## Saccharomyces cerevisiae U1 small nuclear ribonucleoprotein A (MUD1)

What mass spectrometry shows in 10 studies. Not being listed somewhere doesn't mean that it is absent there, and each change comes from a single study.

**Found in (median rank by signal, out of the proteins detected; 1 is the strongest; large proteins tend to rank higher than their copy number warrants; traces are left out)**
  cultured cells; rank 2400 of 3700 (6 studies, 2000 to 2800)

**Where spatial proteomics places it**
  nucleus; yeast cells

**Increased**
  Saccharomyces cerevisiae chemostat cultures at dilution rate 0.2 per hour | nitrogen limitation (C/N 30) vs carbon limitation | 1.4x (n=2)
  Saccharomyces cerevisiae chemostat cultures at dilution rate 0.2 per hour | nitrogen limitation (C/N 50) vs carbon limitation | 1.5x (n=2)

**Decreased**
  chromatin fraction of alpha-factor G1-arrested Saccharomyces cerevisiae cells | Zeocin vs untreated, in wild-type cells | 1.4x (n=3)

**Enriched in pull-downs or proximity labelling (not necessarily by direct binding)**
  anti-FLAG pull-downs from Saccharomyces cerevisiae cells | FLAG-tagged Jlp2 pull-down vs HA-tagged Jlp2 control | 26x (n=4)